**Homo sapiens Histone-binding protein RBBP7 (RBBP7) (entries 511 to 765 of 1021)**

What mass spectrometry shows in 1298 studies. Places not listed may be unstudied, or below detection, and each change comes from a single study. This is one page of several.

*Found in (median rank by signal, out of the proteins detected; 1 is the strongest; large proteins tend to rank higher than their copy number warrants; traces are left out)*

* myotubes [#1100 of 3500 (2 studies, 750 to 1500)]
* C3A cells [#1200 of 3400 (1 study)]
* Caco-2 cells [#1400 of 4900 (6 studies, 590 to 3100)]
* MRC-5 cells [#1400 of 4700 (2 studies, 940 to 1800)]
* pericytes [#1600 of 6500 (1 study)]
* RC-K8 cells [#1800 of 7800 (1 study)]
* cardiac fibroblasts [#1100 of 3200 (2 studies, 1100 to 1200)]
* JJN-3 cells [#1800 of 8400 (1 study)]
* bronchial epithelial cells [#1400 of 4600 (2 studies, 530 to 2200)]
* 451Lu cells [#1300 of 4000 (1 study)]
* aortic smooth muscle cells [#1500 of 5300 (1 study)]
* stratum corneum [#1200 of 3500 (1 study)]
* D283 Med cells [#2000 of 9600 (1 study)]
* DAOY cells [#1600 of 5900 (2 studies, 970 to 2200)]
* hippocampus [#1300 of 4200 (1 study)]
* low-density neutrophils [#1200 of 3200 (1 study)]
* HepAD38 cells [#1300 of 4400 (1 study)]
* HUVEC [#1600 of 6300 (6 studies, 510 to 3600)]
* Caco-2 cells (Homo sapiens with Severe acute respiratory syndrome coronavirus 2) [#1500 of 5100 (4 studies, 760 to 2000)]
* skin fibroblasts [#1400 of 4400 (7 studies, 730 to 3000)]
* UPMM2 cells [#1100 of 3000 (1 study)]
* pelvis [#1500 of 5400 (1 study)]
* lung endothelial cells [#1900 of 8500 (1 study)]
* kidney endothelial cells [#1900 of 8500 (1 study)]
* QBI-293 cells [#1700 of 7000 (1 study)]
* pancreas [#1500 of 5400 (4 studies, 1000 to 3800)]
* LN-18 cells [#990 of 2300 (1 study)]
* medulloblastoma [#1800 of 7700 (2 studies, 960 to 2700)]
* breast cell lines [#1000 of 2300 (1 study)]
* vertebra [#1600 of 5700 (1 study)]
* thyroid [#950 of 2100 (2 studies, 690 to 1200)]
* ovarian clear cell carcinoma cells [#1600 of 6100 (1 study)]
* monocytes [#1200 of 3400 (2 studies, 940 to 1500)]
* regulatory T cells [#1200 of 3100 (1 study)]
* Huh7 cells (Homo sapiens with Severe acute respiratory syndrome coronavirus 2) [#1600 of 5900 (2 studies, 1500 to 1800)]
* right ventricle myocardium [#1100 of 2600 (1 study)]
* hepatocyte-like cells [#1200 of 3300 (1 study)]
* Ewing sarcoma xenograft tumors (Homo sapiens with Mus musculus) [#1600 of 5600 (1 study)]
* CD3+ T cells [#1200 of 3100 (1 study)]
* brain [#1500 of 5100 (3 studies, 700 to 3100)]
* Huh7 cells (Homo sapiens with MERS coronavirus) [#1800 of 6900 (1 study)]
* 2102Ep cells [#1200 of 3200 (1 study)]
* A549-hACE2 cells (Homo sapiens with Severe acute respiratory syndrome coronavirus 2) [#1800 of 6700 (1 study)]
* left ventricle myocardium [#1100 of 2700 (1 study)]
* colon [#1400 of 4300 (6 studies, 540 to 2200)]
* IGROV1 cells [#1600 of 5200 (1 study)]
* granulosa cells [#1400 of 4000 (4 studies, 590 to 1600)]
* A549-hACE2 cells [#1800 of 6700 (1 study)]
* brain organoids (Homo sapiens with Oropouche virus) [#1600 of 5200 (1 study)]
* liver endothelial cells [#2000 of 8400 (1 study)]
* skeletal muscle fibers [#1100 of 2400 (2 studies, 880 to 1300)]
* conventional CD4+ T cells [#1200 of 3000 (1 study)]
* synovial fibroblasts [#1700 of 6000 (1 study)]
* iPSC-derived astrocytes (Homo sapiens with JC polyomavirus) [#1900 of 7600 (1 study)]
* cultured adipocytes [#1700 of 6000 (1 study)]
* hematopoietic stem cells [#1300 of 3500 (1 study)]
* paraganglioma [#1300 of 3500 (1 study)]
* OKF6/TERT1 cells [#1400 of 4100 (1 study)]
* MO3.13 cells [#960 of 1800 (4 studies, 320 to 1100)]
* MCF7 and T47D cells [#1900 of 7400 (1 study)]
* MRC-5 cells (Homo sapiens with Simian adenovirus Y25 with Severe acute respiratory syndrome coronavirus 2) [#1700 of 5900 (1 study)]
* MCF10A cells [#1500 of 4500 (10 studies, middle half 960 to 1700)]
* kidney cortex [#1800 of 6200 (1 study)]
* NCI-H292 cells [#1000 of 2000 (1 study)]
* germinal vesicle oocytes [#1800 of 6000 (1 study)]
* mural thrombus [#950 of 1700 (1 study)]
* internal thoracic artery endothelial cells [#1300 of 3000 (1 study)]
* right atrium [#1700 of 5200 (2 studies, 1600 to 1700)]
* trophectoderm-like cells [#2100 of 8600 (1 study)]
* LUHMES cells [#1600 of 4700 (2 studies, 1200 to 1900)]
* tonsil [#1400 of 3600 (2 studies, 1200 to 1600)]
* colon goblet cells [#1900 of 6800 (1 study)]
* intracellular in epithelial cells (Pseudomonas aeruginosa with Homo sapiens) [#1500 of 4200 (1 study)]
* CD8+ CAR-T cells [#1900 of 6400 (1 study)]
* MKL-1 cells (Homo sapiens with Merkel cell polyomavirus) [#1500 of 3900 (1 study)]
* LGG275 astrocytoma cells [#1700 of 5300 (1 study)]
* 1BR3-hTERT cells [#2000 of 7400 (1 study)]
* visceral adipose tissue [#1200 of 2500 (1 study)]
* iPSC-derived astrocytes [#2000 of 6800 (4 studies, 1200 to 4200)]
* choroid plexus organoids [#1900 of 6300 (1 study)]
* 143B cells [#1600 of 4500 (1 study)]
* differentiated neural progenitor cells [#1800 of 5900 (1 study)]
* tumor interstitial fluid [#1100 of 2200 (1 study)]
* VCaP cells [#2000 of 7100 (1 study)]
* coronary artery endothelial cells [#1300 of 3100 (3 studies, 1100 to 1400)]
* ventricular zone [#1200 of 2600 (1 study)]
* imBMEP-A cells [#1400 of 3500 (1 study)]
* kidney [#1400 of 3200 (3 studies, 1200 to 1800)]
* left atrium [#1800 of 5300 (1 study)]
* endothelial colony forming cells [#2200 of 8300 (1 study)]
* induced neurons [#2000 of 6700 (4 studies, 240 to 3200)]
* cardiac endothelial cells [#2200 of 8400 (1 study)]
* sputum [#1100 of 1800 (1 study)]
* Huh7 cells (Homo sapiens with SARS coronavirus) [#2000 of 6500 (1 study)]
* subcutaneous adipose tissue [#1700 of 4800 (2 studies, 1500 to 1900)]
* nasal epithelium ALI culture [#1600 of 4300 (1 study)]
* intermediate monocytes [#1600 of 4100 (1 study)]
* pancreatic ductal adenocarcinoma cells [#940 of 1400 (1 study)]
* glioblastoma cells [#2000 of 6400 (5 studies, 200 to 4000)]
* bone marrow reticulocytes [#1000 of 1700 (1 study)]
* SUIT-2.028 cells [#1000 of 1700 (1 study)]
* A2780 cells [#1900 of 6100 (4 studies, 990 to 2600)]
* ovarian carcinoma [#1700 of 4400 (1 study)]
* SF188 cells [#1300 of 2800 (1 study)]
* cancer-associated fibroblasts [#2100 of 6700 (2 studies, 1600 to 2500)]
* MOLT-4 cells [#1900 of 5600 (2 studies, 1700 to 2100)]
* olfactory neuroepithelial cells [#1400 of 2900 (1 study)]
* skeletal muscle [#1400 of 3100 (8 studies, middle half 1200 to 1700)]
* aortic endothelial cells [#2000 of 6100 (2 studies, 1800 to 2200)]
* proximal colon [#1000 of 1600 (1 study)]
* pelvis bone marrow [#1900 of 5500 (1 study)]
* ileum [#1500 of 3500 (1 study)]
* SNU-C5 cells (Homo sapiens with Escherichia coli) [#2400 of 9100 (1 study)]
* GP2d cells [#2000 of 6200 (1 study)]
* epidermal keratinocytes [#1400 of 2900 (3 studies, 690 to 2600)]
* mesenchymal stem cells [#1900 of 5100 (4 studies, 990 to 4100)]
* heart left ventricle [#1900 of 5500 (3 studies, 1800 to 2700)]
* prefrontal cortex [#2400 of 8500 (1 study)]
* iPSC-derived neurons [#2200 of 6800 (6 studies, 1100 to 4500)]
* neuroepithelial stem cells [#1500 of 3200 (1 study)]
* distal colon [#1000 of 1600 (1 study)]
* left ventricle [#2000 of 5600 (4 studies, 1600 to 3100)]
* HEL cells [#2000 of 5500 (1 study)]
* thyroid gland [#1700 of 4100 (2 studies, 1100 to 2300)]
* uterine fluid [#1300 of 2400 (1 study)]
* skin organoid epidermis [#2300 of 7100 (1 study)]
* iPSC-derived neural stem cells [#1000 of 1500 (1 study)]
* colorectal tumor [#1700 of 4000 (5 studies, 720 to 3700)]
* NCI-H929 cells [#2500 of 8500 (1 study)]
* UMRC-2 cells [#1300 of 2400 (1 study)]
* liver [#1900 of 4800 (15 studies, middle half 1700 to 2200)]
* nasal epithelium ALI culture (Homo sapiens with Severe acute respiratory syndrome coronavirus 2) [#1800 of 4300 (1 study)]
* skin [#1900 of 4700 (5 studies, 1200 to 3100)]
* femoral artery [#1700 of 3600 (1 study)]
* SNU-387 cells [#2200 of 6300 (2 studies, 1600 to 2700)]
* skin-derived mast cells [#1800 of 4100 (1 study)]
* monocyte-derived macrophages [#2100 of 5700 (6 studies, 1400 to 3600)]
* SNU-C5 cells [#2500 of 8000 (1 study)]
* retina [#1800 of 4100 (2 studies, 850 to 2700)]
* OVSAHO cells [#2000 of 5000 (1 study)]
* pancreatic tumor [#2100 of 5700 (2 studies, 1700 to 2500)]
* bone marrow mesenchymal stromal cells [#1900 of 4800 (2 studies, 1600 to 2300)]
* anus [#1400 of 2600 (1 study)]
* high-grade glioma [#1900 of 4600 (1 study)]
* CD4+CCR6+ T cells [#2000 of 5000 (1 study)]
* dermal lymphatic endothelial cells [#1900 of 4600 (1 study)]
* synovial membrane [#2300 of 7000 (1 study)]
* HepaRG cells [#1300 of 2200 (3 studies, 1300 to 1400)]
* lung adenocarcinoma cells [#2400 of 7100 (2 studies, 760 to 4000)]
* monocytes (Homo sapiens with Zika virus) [#1500 of 2800 (1 study)]
* cortical organoids [#2000 of 4900 (4 studies, 560 to 3200)]
* glioblastoma tumor [#1600 of 3100 (1 study)]
* intestine [#1400 of 2600 (1 study)]
* cytotrophoblast progenitor cells [#1500 of 2900 (1 study)]
* monocyte-derived dendritic cells [#1300 of 2100 (1 study)]
* interventricular septum [#2100 of 5400 (1 study)]
* low-grade serous ovarian carcinoma cell lines [#2200 of 5500 (1 study)]
* teratoma [#1700 of 3400 (1 study)]
* mesangial cells [#2400 of 6800 (1 study)]
* muscle-tendon tissue [#1600 of 3000 (1 study)]
* medulloblastoma tumor [#2700 of 8300 (1 study)]
* hepatocytes [#2100 of 5100 (3 studies, 1700 to 3500)]
* blood outgrowth endothelial cells [#2700 of 8300 (1 study)]
* lung microvascular endothelial cells [#2100 of 4600 (1 study)]
* cerebellum [#1800 of 3600 (2 studies, 1500 to 2200)]
* parietal cortex [#1900 of 3700 (1 study)]
* osteosarcoma cells [#2600 of 7100 (1 study)]
* iPSC-derived macrophages [#2100 of 4500 (4 studies, 1200 to 2900)]
* renal proximal tubular epithelial cells (Homo sapiens with BK polyomavirus) [#2700 of 7500 (1 study)]
* renal proximal tubular epithelial cells [#2700 of 7500 (1 study)]
* hippocampal graft (Homo sapiens with Mus musculus) [#2700 of 7600 (1 study)]
* cartilage chondrocytes [#1700 of 3100 (1 study)]
* skull bone marrow [#2100 of 4300 (1 study)]
* ChiPS4 cells [#2000 of 3900 (1 study)]
* mature monocyte-derived dendritic cells (Homo sapiens with human herpesvirus 2) [#2000 of 3800 (1 study)]
* brainstem organoids [#1800 of 3000 (1 study)]
* skull [#2300 of 5100 (1 study)]
* occipital cortex [#2000 of 3800 (1 study)]
* mature monocyte-derived dendritic cells [#2000 of 3800 (1 study)]
* blood neutrophils [#2200 of 4500 (3 studies, 1100 to 2600)]
* coronary artery smooth muscle cells [#1900 of 3600 (2 studies, 1700 to 2200)]
* giant cell tumor of bone cells [#2700 of 7000 (1 study)]
* medulla oblongata [#1800 of 2900 (1 study)]
* KURAMOCHI cells [#2300 of 5100 (1 study)]
* NIH:OVCAR-3 cells [#2300 of 4900 (1 study)]
* low-grade serous ovarian cancer cells [#1900 of 3400 (1 study)]
* HFFF2 cells (Homo sapiens with Human betaherpesvirus 5) [#2700 of 6800 (1 study)]
* myocardium [#1800 of 2800 (1 study)]
* MDA-MB-231-LM2 cells [#2500 of 5600 (1 study)]
* oral squamous cell carcinoma [#2300 of 4600 (1 study)]
* foreskin fibroblasts [#2400 of 4900 (2 studies, 980 to 3800)]
* CaOV3 cells [#2400 of 5000 (1 study)]
* amniotic fluid cells [#1800 of 2700 (1 study)]
* limbal epithelial stem cells [#2200 of 4100 (1 study)]
* spleen [#1900 of 3200 (1 study)]
* bronchoalveolar lavage fluid [#2300 of 4600 (1 study)]
* gingival fibroblasts (Homo sapiens with Human alphaherpesvirus 1) [#2500 of 5200 (1 study)]
* TIG-3 cells [#2900 of 6700 (1 study)]
* iPSC-derived cortical neurons [#2600 of 5500 (2 studies, 2100 to 3100)]
* pancreatic stroma [#2600 of 5300 (1 study)]
* monocyte-derived mature dendritic cells (Homo sapiens with Human alphaherpesvirus 2) [#2200 of 3900 (1 study)]
* cerebral cortex [#2800 of 6200 (2 studies, 2100 to 3500)]
* pheochromocytoma cells [#2200 of 3600 (1 study)]
* pancreatic tumor epithelium [#2000 of 3200 (1 study)]
* hepatocyte spheroids [#2000 of 3100 (1 study)]
* bone marrow mesenchymal stem cells [#2700 of 5500 (2 studies, 2300 to 3200)]
* heart [#2200 of 3500 (2 studies, 1500 to 2800)]
* embryoid bodies [#3200 of 7200 (1 study)]
* iPSC-derived neuronal cells [#3300 of 7600 (1 study)]
* nasal mucosa [#2400 of 4000 (1 study)]
* urothelial cells [#3300 of 7500 (1 study)]
* urothelial cells (Homo sapiens with BK polyomavirus) [#3300 of 7500 (1 study)]
* differentiated neurons [#2200 of 3200 (1 study)]
* osteoblasts [#3300 of 7100 (1 study)]
* frontal cortex [#2800 of 5300 (2 studies, 2200 to 3400)]
* exocrine pancreas parenchyma [#3000 of 5900 (1 study)]
* HFFF2 cells [#3200 of 6700 (1 study)]
* HLE-B3 cells [#2700 of 4600 (1 study)]
* primary hepatocytes [#2900 of 5400 (2 studies, 2800 to 3100)]
* monocyte-derived mature dendritic cells [#2500 of 3900 (1 study)]
* PSN1 cells [#3800 of 8900 (1 study)]
* intestinal organoid monolayers (Homo sapiens with microbial community) [#3300 of 6300 (1 study)]
* urinary bladder [#2900 of 4600 (1 study)]
* right atrial appendage [#2700 of 3900 (1 study)]
* iPSC-derived neural cells [#3900 of 8300 (1 study)]
* monocyte-derived mature dendritic cells (Homo sapiens with Human alphaherpesvirus 1) [#2700 of 3900 (1 study)]
* iPSC-derived endothelial cells [#3800 of 6700 (1 study)]
* liver spheroids [#3600 of 5900 (1 study)]
* kidney tubules [#3400 of 5000 (1 study)]
* dentate gyrus [#3300 of 4900 (1 study)]
* iPSC-derived dopaminergic neurons [#4500 of 8800 (1 study)]
* sperm [#4000 of 6800 (2 studies, 2600 to 5400)]
* kidney tubulointerstitium [#4500 of 6800 (1 study)]

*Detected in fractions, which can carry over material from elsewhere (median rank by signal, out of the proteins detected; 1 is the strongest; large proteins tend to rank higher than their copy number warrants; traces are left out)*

* HEK293F cells, nucleus [#72 of 5100 (1 study)]
* HEK293 cells, cytosol [#75 of 3500 (1 study)]
* HEK293F cells, cytoplasm [#180 of 5700 (1 study)]
* HEK293F cells, cytosol [#150 of 2900 (1 study)]
* Expi293F cells, extracellular vesicles [#150 of 2900 (1 study)]
* MDA-MB-231 cells, nucleus [#210 of 4600 (1 study)]
* Jurkat cells, extracellular vesicles [#180 of 3100 (2 studies, 160 to 190)]
* HEK293 cells, culture medium [#110 of 1300 (1 study)]
* BxPC-3 cells, culture medium [#180 of 2600 (1 study)]
* BLaER1 cells, chromatin [#240 of 4800 (1 study)]
* LS1034 cells, culture medium [#290 of 5700 (1 study)]
* HEK293 cells, exported nanoparticle-condensate complexes [#200 of 2500 (1 study)]
* SW480 cells, culture medium [#250 of 3700 (2 studies, 190 to 310)]
* SU-DHL-5 cells, chromatin [#250 of 3400 (1 study)]
* KBM-7 cells, chromatin [#250 of 3200 (1 study)]
* MDS-L cells, nucleus [#230 of 2400 (1 study)]
* MEG-01 cells, secretome [#230 of 2300 (1 study)]
* HEK293T cells, extracellular vesicles [#220 of 2100 (3 studies, 220 to 750)]
* LNCaP cells, extracellular vesicles [#300 of 3800 (1 study)]
* MIA PaCa-2 cells, culture medium [#250 of 2600 (2 studies, 200 to 290)]
* IMR-90 cells, soluble fraction [#420 of 7100 (1 study)]
* HEK293 cells, nucleoplasm [#310 of 3700 (2 studies, 180 to 450)]